CMAS, N-acylneuraminate cytidylyltransferase, Sus scrofa

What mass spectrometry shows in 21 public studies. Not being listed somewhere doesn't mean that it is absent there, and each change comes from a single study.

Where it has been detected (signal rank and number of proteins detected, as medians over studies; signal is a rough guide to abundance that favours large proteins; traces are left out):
pituitary gland  #760 of 6400 (1 study)
peripheral blood mononuclear cells  #670 of 2800 (1 study)
pancreas  #1100 of 6500 (2 studies, 1100 to 1200)
stomach fundus  #840 of 2400 (1 study)
lung  #1100 of 4200 (2 studies, 1000 to 1200)
lung lower lobe  #1100 of 3200 (1 study)
lung upper lobe  #1100 of 2900 (1 study)
longissimus dorsi muscle  #1600 of 5100 (1 study)
stomach pylorus  #1200 of 3000 (1 study)
distal colon  #1300 of 3200 (1 study)
lung  #1600 of 4600 (1 study)
liver  #1500 of 3700 (2 studies, 1100 to 1900)
pancreatic ductal organoids  #2400 of 8300 (1 study)
heart  #1300 of 2400 (1 study)
vocal fold  #1100 of 1600 (1 study)
skeletal muscle  #1500 of 3000 (1 study)
airway leukocytes  #1400 of 2400 (1 study)
endometrium  #2100 of 5100 (1 study)
proximal colon  #1800 of 3500 (1 study)
granulosa cells  #2200 of 4300 (1 study)
kidney  #2000 of 3300 (1 study)
ileum  #2100 of 3300 (1 study)
cecum  #2200 of 3500 (1 study)
caudate nucleus  #2700 of 5100 (1 study)
jejunum  #2200 of 3500 (1 study)
cerebral cortex  #2600 of 4600 (1 study)
anterior pituitary cells  #3200 of 6400 (1 study)